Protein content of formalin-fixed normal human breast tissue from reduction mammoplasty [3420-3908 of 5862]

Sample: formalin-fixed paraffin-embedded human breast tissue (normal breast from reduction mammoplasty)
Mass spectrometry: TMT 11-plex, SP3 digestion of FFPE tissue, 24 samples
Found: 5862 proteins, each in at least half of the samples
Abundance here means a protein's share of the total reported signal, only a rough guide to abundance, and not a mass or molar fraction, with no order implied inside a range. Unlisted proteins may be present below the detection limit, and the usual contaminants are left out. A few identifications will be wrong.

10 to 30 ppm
AATF
ABCD1
ACTR10
ACTR1B
ACYP1
ADRA2A
AGA
AKAP1
AKAP8L
ALDH1A2
AMDHD2
ANKS1A
ANKZF1
AP1G2
AP1S1
APBB1IP
APOL3
APPL2
APTX
AR
ARHGAP12
ARHGAP25
ARHGAP35
ARHGEF16
ARID4B
ARL2
ARL8A
ARMC10
ARMC8
ASAP1
ATP6AP1
ATPAF2
AUP1
B2M
B3GAT3
B4GALT1
BICD2
BIRC6
BMI1
BPHL
BRAF
BRD2
BRD8
BTAF1
C11orf68
C11orf98
C1orf198
C9orf78
CANT1
CASP3
CASP7
CAV2
CBR4
CCDC137
CCDC43
CCND2
CCNE1
CD34
CDK5
CDK6
CDKN2C
CDS2
CENPC
CENPF
CEP55
CFD
CGGBP1
CGN
CHD3
CHI3L1
CIAO1
CLDN3
CLIP2
COG2
COG3
COG6
COG7
COG8
COIL
COL16A1
COL2A1
COMMD2
COPS7A
COPS8
COPZ2
COQ6
CREBBP
CRTAP
CRYZL1
CSTF2T
CTDP1
CTSL
CUTA
CWC22
CWC27
CYB5B
CYBA
CYP1B1
DAD1
DAG1
DAP
DCAF1
DCAF7
DCTN5
DCTN6
DCTPP1
DDX10
DDX47
DDX51
DERL1
DGLUCY
DHFR
DHRS7B
DHX8
DIAPH2
DIP2B
DIS3L2
DNAAF10
DNAAF5
DNAJC19
DNTTIP1
DPY30
DR1
DTD1
DVL2
EARS2
ECE1
EFEMP2
EIF2D
ELANE
ELF1
ELMO2
ELOC
EMC7
ENDOD1
ENTPD1
EP400
ERCC3
ESR1
ESRP2
ETV6
EVPL
EXD2
EXOSC4
EXOSC8
FAM107B
FAM114A2
FAM91A1
FBLIM1
FCGBP
FCGRT
FDFT1
FGFR4
FMNL2
FOXC1
FRYL
FUNDC2
GALNT7
GBP5
GCC2
GCSH
GET4
GGA1
GHDC
GIPC1
GMIP
GOLIM4
GOSR1
GPC3
GPHN
GRN
GSDME
GSK3A
GSTZ1
GTF2E2
HAAO
HARS2
HAX1
HBE1
HBZ
HEATR3
HELZ2
HSP90AA4P
HTRA2
IDH3G
IFI30
IFI35
IFIT2
IFIT5
IFT27
IGKV1-5
IKBKG
INPP1
INPP5D
INPPL1
INTS7
IRF6
ISG20L2
ITPR2
ITPRID2
KDSR
KNOP1
L2HGDH
LACTB2
LAMC2
LANCL2
LARP4
LARS2
LBP
LCMT1
LGALS8
LRRC57
LRRFIP2
LRSAM1
LSM3
LSM4
LTBP1
LTV1
LZIC
MACROD1
MAD1L1
MAGED1
MAGT1
MAP2
MAP3K20
MATN2
MCRIP1
MEAF6
MED23
METTL14
MGAT1
MICOS13
MIPEP
MLF2
MLH1
MME
MOCS3
MORF4L1
MPHOSPH6
MPZL1
MROH1
MRPL10
MRPL13
MRPL14
MRPL28
MRPL38
MRPL43
MRPL49
MRPL50
MRPL55
MRPL57
MRPS17
MRPS2
MRPS26
MRPS30
MRPS35
MTMR1
MTMR12
MVD
MYADM
MYBL2
MYC
MYO5A
NAA25
NACC1
NADSYN1
NAGLU
NARS2
NCAPD2
NCAPH
NCDN
NCEH1
NCK2
NDC80
NDRG3
NDUFA8
NDUFAF2
NDUFB1
NDUFB11
NDUFB3
NDUFS5
NECAP1
NEDD4L
NFS1
NIP7
NIPSNAP3A
NKTR
NOL10
NOP9
NOSIP
NOVA2
NQO2
NRBP1
NRP1
NSRP1
NUDCD3
NUP43
NUP58
NUP62
NUP85
NVL
OAS1
OCRL
ODR4
OSTF1
OTUD6B
PAAF1
PAFAH1B2
PAGE5
PDK1
PEX11B
PHC2
PHKB
PHRF1
PI4KA
PIGS
PIK3R4
PIP4K2B
PLBD1
PLEKHA2
PLEKHF2
POFUT1
POGLUT1
POLE3
POLR1C
POLR2H
POP7
PPIP5K2
PPP1CC
PPP1R12C
PPP1R14A
PPP1R21
PPP1R8
PPP2R5E
PPP4C
PPP4R2
PPP6R3
PRCP
PROCR
PROS1
PSMG2
PSPH
PSRC1
PTCH1
PTEN
PTRHD1
PTTG1
PWP1
QTRT1
QTRT2
RAB11FIP5
RAB12
RAB32
RAB4A
RAB4B
RABEP2
RACGAP1
RALBP1
RBM5
RCC1L
RCOR3
REEP6
REL
RENBP
RGS10
RIPK2
RNF214
RPE
RPIA
RPRD1A
RPS29
RPS6KA4
RRM2B
RRP7A
RRP8
S100A16
SBNO1
SCAMP4
SCO1
SDC1
SDSL
SEC11C
SEPTIN6
SERPINA7
SFRP1
SIAE
SIRPA
SIRT5
SLX9
SMG1
SMTN
SNRNP27
SNX4
SNX8
SORT1
SOX2
SP110
SPATA20
SPCS3
SPECC1L
SPIN1
SPINT1
SRCAP
SREK1
SRGAP2
STAB1
STBD1
STEAP3
STRN3
STXBP1
SUMO2
SURF4
SYAP1
TBC1D17
TBC1D24
TBC1D5
TBCE
TCEAL3
TCF7
TDRKH
TERF2
TERT
TFCP2
THEMIS2
THOC6
THUMPD3
TIMM10
TIMM8A
TIMM9
TK1
TLK2
TM9SF3
TMED3
TMEM11
TOMM22
TOX4
TP53
TPD52L1
TRAPPC4
TRAPPC5
TRIM22
TRIM26
TRIM56
TRIP11
TRMT112
TRMT2A
TRMT5
TRMT61A
TRUB1
TSC22D4
TTN
TUBAL3
TUBG1
UBA52
UBE2D3
UBE4A
UBL4A
UFSP2
UNG
UPF3B
URI1
USE1
USP16
USP48
UTP18
UTP20
VAMP3
VAMP7
VAV2
VPS50
VPS51
VPS52
WASHC4
WBP2
WDR13
WDR3
WDR36
WDR75
WTAP
XRCC4
YPEL5
YTHDC2
YTHDF1
ZC3HC1
ZFYVE19
ZMYM3
ZNF512B
ZNF800
ZZEF1